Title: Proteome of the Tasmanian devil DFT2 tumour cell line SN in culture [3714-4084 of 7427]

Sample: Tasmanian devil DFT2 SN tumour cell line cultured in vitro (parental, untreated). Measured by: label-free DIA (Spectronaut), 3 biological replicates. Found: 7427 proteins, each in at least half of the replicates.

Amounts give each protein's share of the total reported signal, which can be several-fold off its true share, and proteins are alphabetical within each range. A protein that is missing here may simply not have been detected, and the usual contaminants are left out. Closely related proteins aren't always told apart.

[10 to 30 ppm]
A0A7N4NUS4 – Menin
A0A7N4P6A4 – DEP domain-containing protein
A0A7N4P7M5 – FHA domain-containing protein
A0A7N4PLM1 – TSC22 domain family member 2
A0A7N4PSK3 – BAR domain-containing protein
A0A7N4PW43 – RING-type domain-containing protein
A0A7N4V7W4 – V-type proton ATPase subunit a
ABCA9 – ABC transporter domain-containing protein
ABHD10 – Abhydrolase domain containing 10, depalmitoylase
ACAD10 – Acyl-CoA dehydrogenase family member 10
ACER3 – Alkaline ceramidase
ACTR6 – Actin related protein 6
ADA – Adenosine deaminase
ADAM23 – ADAM metallopeptidase domain 23
ADGRG6 – Adhesion G protein-coupled receptor G6
ADPRH – ADP-ribosylarginine hydrolase
AGPAT5 – Phospholipid/glycerol acyltransferase domain-containing protein
AIM2 – Uncharacterized protein
AK1 – Adenylate kinase 1
AK5 – Adenylate kinase 5
ALKBH4 – AlkB homolog 4, lysine demethylase
ANAPC4 – Anaphase-promoting complex subunit 4
ANTKMT – Adenine nucleotide translocase lysine methyltransferase
ARFGAP1 – ADP ribosylation factor GTPase activating protein 1
ARL6 – ADP-ribosylation factor-like protein 6
ARMC6 – Armadillo repeat containing 6
ASAP2 – ArfGAP with SH3 domain, ankyrin repeat and PH domain 2
ASH2L – ASH2 like, histone lysine methyltransferase complex subunit
ATPAF1 – ATP synthase mitochondrial F1 complex assembly factor 1
AURKB – Aurora kinase
B3GALT6 – Hexosyltransferase
B3GAT3 – Galactosylgalactosylxylosylprotein 3-beta-glucuronosyltransferase
B3GLCT – Beta 3-glucosyltransferase
BAZ1A – Bromodomain adjacent to zinc finger domain 1A
BCAR1 – BCAR1 scaffold protein, Cas family member
BCKDHB – Branched chain keto acid dehydrogenase E1 subunit beta
BCKDK – Protein-serine/threonine kinase
BDH2 – 3-hydroxybutyrate dehydrogenase 2
BNIP1 – BCL2 interacting protein 1
BNIP2 – BCL2 interacting protein 2
BRMS1 – BRMS1 transcriptional repressor and anoikis regulator
BUD23 – BUD23 rRNA methyltransferase and ribosome maturation factor
C12orf29 – RNA ligase 1
C1H5orf22 – CE022 protein
C3H1orf50 – DUF2452 domain-containing protein
C4H1orf52 – CA052 protein
C5orf15 – Chromosome 5 open reading frame 15
CA8 – Carbonic anhydrase 8
CAMK1 – Calcium/calmodulin dependent protein kinase I
CASP8 – Caspase 8
CCDC12 – Coiled-coil domain containing 12
CCDC127 – Coiled-coil domain containing 127
CCDC178 – Coiled-coil domain containing 178
CCDC51 – Coiled-coil domain containing 51
CCNL2 – Cyclin L2
CCNY – Cyclin Y
CCZ1 – CCZ1/INTU/HSP4 first Longin domain-containing protein
CDC16 – Cell division cycle 16
CDK19 – Cyclin dependent kinase 19
CEMIP2 – Cell migration inducing hyaluronidase 2
CEP170B – Centrosomal protein 170B
CHAMP1 – C2H2-type domain-containing protein
CHDH – Choline dehydrogenase
CHEK2 – Checkpoint kinase 2
CHMP1A – Charged multivesicular body protein 1A
CLPTM1L – CLPTM1 like
CMTM3 – CKLF like MARVEL transmembrane domain containing 3
COG2 – Conserved oligomeric Golgi complex subunit 2
COG4 – Conserved oligomeric Golgi complex subunit 4
COG7 – Conserved oligomeric Golgi complex subunit 7
COG8 – Conserved oligomeric Golgi complex subunit 8
COL12A1 – Collagen type XII alpha 1 chain
COMMD3 – COMM domain-containing protein 3
COQ8B – Coenzyme Q8B
CSTF1 – Cleavage stimulation factor 50 kDa subunit
CYLD – Ubiquitin carboxyl-terminal hydrolase CYLD
DAGLB – sn-1-specific diacylglycerol lipase
DCAF10 – DDB1- and CUL4-associated factor 10
DCP2 – Nudix hydrolase domain-containing protein
DCUN1D1 – DCN1-like protein
DCUN1D2 – DCN1-like protein
DDX49 – RNA helicase
DDX59 – RNA helicase
DENND1B – DENN domain containing 1B
DENND4C – DENN domain containing 4C
DNAJC19 – DnaJ heat shock protein family (Hsp40) member C19
DNAJC21 – DnaJ heat shock protein family (Hsp40) member C21
DNAJC6 – DnaJ heat shock protein family (Hsp40) member C6
DOK1 – Docking protein 1
DPM3 – Dolichol-phosphate mannosyltransferase subunit 3
DPYD – Dihydropyrimidine dehydrogenase
DPYSL4 – Dihydropyrimidinase like 4
DTNB – Dystrobrevin
ECHDC3 – Enoyl-CoA hydratase domain containing 3
EDEM2 – alpha-1,2-Mannosidase
EED – Embryonic ectoderm development
EEFSEC – Eukaryotic elongation factor, selenocysteine-tRNA specific
EHMT2 – Euchromatic histone lysine methyltransferase 2
EI24 – EI24 autophagy associated transmembrane protein
EML3 – EMAP like 3
ERLEC1 – Endoplasmic reticulum lectin
FABP3 – Cytosolic fatty-acid binding proteins domain-containing protein
FAHD1 – Fumarylacetoacetate hydrolase domain containing 1
FAM120B – Constitutive coactivator of peroxisome proliferator-activated receptor gamma
FBXO3 – F-box protein 3
FBXO30 – F-box protein 30
FBXW12 – F-box and WD repeat domain containing 12
FCF1 – FCF1 rRNA-processing protein
FDX1 – Ferredoxin 1
FKBP7 – peptidylprolyl isomerase
FNBP1 – Formin binding protein 1
FOXRED2 – FAD dependent oxidoreductase domain containing 2
FSTL1 – Follistatin like 1
FXN – Frataxin, mitochondrial
G3VPU0 – MAGE domain-containing protein
GAA – Alpha glucosidase
GAB2 – GRB2 associated binding protein 2
GABARAPL2 – GABA type A receptor associated protein like 2
GATC – Glutamyl-tRNA(Gln) amidotransferase subunit C, mitochondrial
GCSH – Glycine cleavage system H protein
GEMIN4 – Gem nuclear organelle associated protein 4
GFPT2 – glutamine--fructose-6-phosphate transaminase (isomerizing)
GGCT – gamma-glutamylcyclotransferase
GLB1L – Glycoside hydrolase 35 catalytic domain-containing protein
GMDS – GDP-mannose 4,6-dehydratase
GMEB2 – Glucocorticoid modulatory element binding protein 2
GMPPA – GDP-mannose pyrophosphorylase A
GOLGA4 – Golgin A4
GOLGA7 – Golgin A7
GPAT3 – Glycerol-3-phosphate acyltransferase 3
GPN3 – GPN-loop GTPase 3
GPR107 – G protein-coupled receptor 107
GPT2 – alanine transaminase
GTF2H4 – General transcription factor IIH subunit 4
HLCS – BPL/LPL catalytic domain-containing protein
HMBOX1 – Homeobox containing 1
HMBS – hydroxymethylbilane synthase
HSPB1 – Heat shock protein beta-1
HYCC1 – Family with sequence similarity 126 member A
HYI – Putative hydroxypyruvate isomerase
IFT52 – ABC-type uncharacterized transport system domain-containing protein
IFT57 – Intraflagellar transport protein 57 homolog
IKBKG – Inhibitor of nuclear factor kappa B kinase regulatory subunit gamma
IL34 – Interleukin 34
IMP4 – Brix domain-containing protein
INTS10 – Integrator complex subunit 10
INTS4 – Integrator complex subunit 4
INTS9 – Integrator complex subunit 9
ISCA1 – FeS cluster biogenesis domain-containing protein
ISY1 – ISY1 splicing factor homolog
ITGA1 – Integrin subunit alpha 1
ITM2C – Integral membrane protein 2
KCMF1 – E3 ubiquitin-protein ligase KCMF1
KDM5C – [histone H3]-trimethyl-L-lysine(4) demethylase
KMT2C – [histone H3]-lysine(4) N-methyltransferase
LIMA1 – LIM domain and actin binding 1
LOC100913560 – Polyadenylate-binding protein
LOC100914943 – NTF2-related export protein
LOC100919666 – NADH dehydrogenase [ubiquinone] flavoprotein 3, mitochondrial
LOC100920800 – Protein HIRA
LOC100931486 – Grh/CP2 DB domain-containing protein
LOC100932781 – Hypoxanthine phosphoribosyltransferase
LOC105749541 – Uncharacterized protein
LOC116419051 – Heat shock protein family A (Hsp70) member 2
LOC116420772 – Transcription initiation factor IIF subunit alpha
LRRC8A – Leucine rich repeat containing 8 VRAC subunit A
LUC7L3 – LUC7 like 3 pre-mRNA splicing factor
LYST – Lysosomal trafficking regulator
MAP2K2 – Mitogen-activated protein kinase kinase 2
MAPK14 – Mitogen-activated protein kinase 14
MAPK9 – Stress-activated protein kinase JNK
MAPKAPK2 – non-specific serine/threonine protein kinase
MARCHF5 – Membrane associated ring-CH-type finger 5
MAU2 – MAU2 chromatid cohesion factor homolog
MAX – MYC associated factor X
MED15 – Mediator of RNA polymerase II transcription subunit 15
MED20 – Mediator of RNA polymerase II transcription subunit 20
MED24 – Mediator of RNA polymerase II transcription subunit 24
METTL14 – N6-adenosine-methyltransferase non-catalytic subunit
METTL7A – Methyltransferase like 7A
MGAT2 – Alpha-1,6-mannosyl-glycoprotein 2-beta-N-acetylglucosaminyltransferase
MICU2 – Mitochondrial calcium uptake 2
MON1B – Vacuolar fusion protein MON1 homolog
MPRIP – PH domain-containing protein
MRPL28 – Large ribosomal subunit protein bL28m
MRPL30 – Large ribosomal subunit protein uL30m
MRPL45 – Tim44-like domain-containing protein
MRPL48 – Mitochondrial ribosomal protein L48
MRPL55 – Mitochondrial ribosomal protein L55
MRPS14 – Mitochondrial ribosomal protein S14
MRPS21 – Mitochondrial ribosomal protein S21
MRPS35 – Mitochondrial ribosomal protein S35
MTIF2 – Mitochondrial translational initiation factor 2
MTR – Methionine synthase
MYH14 – Myosin heavy chain 14
MYO1E – Myosin IE
NAPEPLD – N-acyl phosphatidylethanolamine phospholipase D
NBAS – NBAS subunit of NRZ tethering complex
NCBP3 – Nuclear cap-binding protein subunit 3
NCK2 – Cytoplasmic protein
NDE1 – NudE neurodevelopment protein 1
NDUFAF2 – NADH:ubiquinone oxidoreductase complex assembly factor 2
NDUFAF7 – Protein arginine methyltransferase NDUFAF7
NDUFB7 – NADH dehydrogenase [ubiquinone] 1 beta subcomplex subunit 7
NDUFS6 – NADH:ubiquinone oxidoreductase subunit S6
NEU1 – exo-alpha-sialidase
NFKB1 – Nuclear factor NF-kappa-B p105 subunit
NGLY1 – Peptide-N(4)-(N-acetyl-beta-glucosaminyl)asparagine amidase
NOL10 – Nucleolar protein 10
NOL7 – Nucleolar protein 7 C-terminal domain-containing protein
NOTCH3 – Notch receptor 3
NRP2 – Neuropilin
NSMCE2 – E3 SUMO-protein ligase NSE2
NUDT12 – NAD-capped RNA hydrolase NUDT12
NUDT16 – Nudix hydrolase domain-containing protein
NUDT16L1 – Nudix hydrolase 16 like 1
NUDT3 – diphosphoinositol-polyphosphate diphosphatase
NYNRIN – Uncharacterized protein
ORC2 – Origin recognition complex subunit 2
ORC3 – Origin recognition complex subunit 3
ORC4 – Origin recognition complex subunit 4
OTOA – Otoancorin
OXNAD1 – Oxidoreductase NAD binding domain containing 1
PDK2 – Protein-serine/threonine kinase
PICK1 – PRKCA-binding protein
PIH1D1 – PIH1 domain containing 1
PIK3C3 – Phosphatidylinositol 3-kinase catalytic subunit type 3
PIK3CA – phosphatidylinositol-4,5-bisphosphate 3-kinase
PITHD1 – PITH domain containing 1
PKN1 – protein kinase C
PKN3 – protein kinase C
PLCB1 – 1-phosphatidylinositol 4,5-bisphosphate phosphodiesterase
PLCG2 – 1-phosphatidylinositol 4,5-bisphosphate phosphodiesterase gamma
PLEKHB1 – Pleckstrin homology domain containing B1
PLEKHO2 – Pleckstrin homology domain containing O2
PLGRKT – Plasminogen receptor with a C-terminal lysine
PLXND1 – Plexin D1
PNKP – Polynucleotide kinase 3'-phosphatase
POLB – DNA polymerase
POLE – DNA polymerase epsilon catalytic subunit
POLR3F – DNA-directed RNA polymerase III subunit RPC6
POMGNT1 – Protein O-linked-mannose beta-1,2-N-acetylglucosaminyltransferase
POP1 – POP1 homolog, ribonuclease P/MRP subunit
PPA2 – inorganic diphosphatase
PPCDC – Phosphopantothenoylcysteine decarboxylase
PPIL2 – PPIase cyclophilin-type domain-containing protein
PPP2R5B – Serine/threonine-protein phosphatase 2A 56 kDa regulatory subunit
PRC1 – Protein regulator of cytokinesis 1
PRKDC – DNA-dependent protein kinase catalytic subunit
PRMT9 – Protein arginine methyltransferase 9
PROCR – Protein C receptor
PRXL2B – Peroxiredoxin like 2B
PSMD10 – Proteasome 26S subunit, non-ATPase 10
PSMG3 – Proteasome assembly chaperone 3
PTGR2 – Prostaglandin reductase 2
PTPN21 – Tyrosine-protein phosphatase non-receptor type
PXK – PX domain containing serine/threonine kinase like
RAB35 – RAB35, member RAS oncogene family
RAB39B – RAB39B, member RAS oncogene family
RABGAP1 – RAB GTPase activating protein 1
RACGAP1 – Rac GTPase activating protein 1
RALGAPA2 – Ral GTPase activating protein catalytic subunit alpha 2
RAMAC – RNA guanine-7 methyltransferase activating subunit
RBM28 – RNA binding motif protein 28
RBPJ – Recombination signal binding protein for immunoglobulin kappa J region
RDH13 – Retinol dehydrogenase 13
RECK – Kazal-like domain-containing protein
REEP4 – Receptor expression-enhancing protein
REPS1 – RALBP1 associated Eps domain containing 1
RFC1 – Replication factor C subunit 1
RGS3 – RGS domain-containing protein
RHOT2 – Mitochondrial Rho GTPase
RIOK1 – Serine/threonine-protein kinase RIO1
RMND5A – RING-type E3 ubiquitin transferase
RPP40 – Ribonuclease P/MRP subunit p40
RPTOR – Regulatory associated protein of MTOR complex 1
RRP15 – RRP15-like protein
RSL24D1 – Ribosomal L24 domain containing 1
RUFY1 – RUN and FYVE domain containing 1
RXRB – Retinoid X receptor beta
S100A1 – Protein S100
SCAMP4 – Secretory carrier-associated membrane protein
SDAD1 – Protein SDA1
SDHD – Succinate dehydrogenase [ubiquinone] cytochrome b small subunit
SELENOW – Selenoprotein W
SENP3 – SUMO specific peptidase 3
SERPINE2 – Serpin family E member 2
SESN3 – Sestrin 3
SGCD – Sarcoglycan delta
SGSH – N-sulfoglucosamine sulfohydrolase
SHC1 – SHC adaptor protein 1
SHPK – Sedoheptulokinase
SIRT5 – NAD-dependent protein deacylase sirtuin-5, mitochondrial
SLC33A1 – Solute carrier family 33 member 1
SLC38A2 – Solute carrier family 38 member 2
SLC39A10 – Solute carrier family 39 member 10
SLITRK2 – SLIT and NTRK like family member 2
SMAD1 – Mothers against decapentaplegic homolog
SMC5 – Structural maintenance of chromosomes protein 5
SMG8 – Nonsense-mediated mRNA decay factor SMG8
SPHK1 – Sphingosine kinase 1
SQSTM1 – Sequestosome 1
SRPK2 – SRSF protein kinase 2
ST8SIA1 – ST8 alpha-N-acetyl-neuraminide alpha-2,8-sialyltransferase 1
STK10 – non-specific serine/threonine protein kinase
STK11IP – Serine/threonine-protein kinase 11-interacting protein
STK25 – Serine/threonine kinase 25
SURF6 – Surfeit 6
SYNJ1 – phosphoinositide 5-phosphatase
TAB3 – TGF-beta activated kinase 1 (MAP3K7) binding protein 3
TAF9B – TAF9 factor
TAMM41 – Phosphatidate cytidylyltransferase, mitochondrial
TANGO6 – Transport and golgi organization 6 homolog
TARBP1 – TAR (HIV-1) RNA binding protein 1
TASOR – Transcription activation suppressor
TBC1D10A – TBC1 domain family member 10A
TBC1D10B – Rab-GAP TBC domain-containing protein
TBC1D23 – TBC1 domain family member 23
TCP11L1 – T-complex 11 like 1
TDRD1 – Tudor domain containing 1
TDRKH – Tudor and KH domain containing
TELO2 – Telomere length regulation protein TEL2 homolog
TFDP1 – Transcription factor
TGOLN2 – Trans-golgi network protein 2
TIAL1 – TIA1 cytotoxic granule associated RNA binding protein like 1
TIMMDC1 – Translocase of inner mitochondrial membrane domain containing 1
TM7SF2 – Transmembrane 7 superfamily member 2
TMA16 – Translation machinery-associated protein 16
TMEM35A – Transmembrane protein 35A
TOMM34 – Translocase of outer mitochondrial membrane 34
TP53RK – non-specific serine/threonine protein kinase
TPCN1 – Two pore segment channel 1
TPMT – Thiopurine S-methyltransferase
TPRG1L – HSac2 domain-containing protein
TPX2 – TPX2 microtubule nucleation factor
TRAPPC2 – Trafficking protein particle complex 2
TRIM24 – Tripartite motif containing 24
TRIM33 – RING-type E3 ubiquitin transferase
TRMT5 – tRNA (guanine(37)-N1)-methyltransferase
TTC19 – Tetratricopeptide repeat domain 19
TTC7B – Tetratricopeptide repeat domain 7B
TUSC2 – Tumor suppressor 2, mitochondrial calcium regulator
TXNL4A – Thioredoxin-like protein
UBE2D4 – Ubiquitin conjugating enzyme E2 D4 (putative)
UBL7 – Ubiquitin like 7
UBR1 – E3 ubiquitin-protein ligase
UPF3B – UPF3B regulator of nonsense mediated mRNA decay
USE1 – Vesicle transport protein USE1
UTP3 – UTP3 small subunit processome component
VAMP7 – Vesicle associated membrane protein 7
VPS37C – VPS37C subunit of ESCRT-I
VPS39 – VPS39 subunit of HOPS complex
VPS50 – VPS50 subunit of EARP/GARPII complex
VSNL1 – Visinin like 1
VWA8 – von Willebrand factor A domain containing 8
WARS2 – tryptophan--tRNA ligase
WDHD1 – WD repeat and HMG-box DNA binding protein 1
WDR4 – WD repeat domain 4
WDR75 – WD repeat domain 75
YES1 – Tyrosine-protein kinase
YJU2 – Splicing factor YJU2
YTHDF1 – YTH domain-containing family protein
ZC3H11A – C3H1-type domain-containing protein
ZFAND2B – Zinc finger AN1-type containing 2B
ZFPL1 – Zinc finger protein-like 1
ZFYVE19 – FYVE zinc finger domain-containing protein
ZHX2 – Zinc fingers and homeoboxes 2
ZMYM2 – Zinc finger MYM-type containing 2
ZMYM4 – Zinc finger MYM-type containing 4
ZNF512B – Zinc finger protein 512B
ZNRD2 – Zinc ribbon domain containing 2